Rattus norvegicus Mblac1 (Metallo-beta-lactamase domain-containing protein 1)

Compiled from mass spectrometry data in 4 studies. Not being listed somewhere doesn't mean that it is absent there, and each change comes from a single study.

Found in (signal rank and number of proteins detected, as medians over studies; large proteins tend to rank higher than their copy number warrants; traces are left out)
spinal cord  no. 2900 of 7100 (1 study)
submandibular gland  no. 3100 of 4700 (1 study)

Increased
rat PC12 cells (total cell lysate); ATG5 knockout vs wild type: quantified only in ATG5 KO (n=3)

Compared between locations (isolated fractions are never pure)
Rattus norvegicus INS-1E cells; cytoplasm vs total lysate: 4.1-fold higher (n=3)